# Macaca mulatta ALCAM – CD166 antigen

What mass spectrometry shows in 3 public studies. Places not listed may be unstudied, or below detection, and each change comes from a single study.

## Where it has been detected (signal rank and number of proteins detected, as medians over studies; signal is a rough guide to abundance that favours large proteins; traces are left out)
* fallopian tube | #500 of 6400 (1 study)
* cerebrospinal fluid | #190 of 750 (1 study)
* hypothalamus | #830 of 6100 (1 study)
* seminal plasma | #450 of 1600 (1 study)
* cecum | #1100 of 6500 (1 study)
* frontal pole | #1100 of 6000 (1 study)
* superior temporal gyrus | #1200 of 6000 (1 study)
* supramarginal gyrus | #1200 of 6200 (1 study)
* hippocampus | #1300 of 5800 (1 study)
* carotid artery | #1200 of 4500 (1 study)
* stomach | #1500 of 6600 (1 study)
* pituitary gland | #1600 of 7200 (1 study)
* ovary | #1600 of 4400 (1 study)
* liver | #2000 of 4900 (1 study)
* uterus | #2000 of 4800 (1 study)
* duodenum | #2300 of 5900 (1 study)
* ileocecum | #2200 of 5300 (1 study)
* pancreas | #2400 of 5300 (1 study)
* thymus | #2800 of 6800 (1 study)
* skin of back | #2600 of 5300 (1 study)
* kidney | #3100 of 5900 (1 study)
* lung | #3200 of 6200 (1 study)
* adrenal gland | #3600 of 7100 (1 study)

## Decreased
* elderly (23-27 years) vs young adult (7-8 years), in carotid artery of female rhesus macaques: 8.2× (n=4)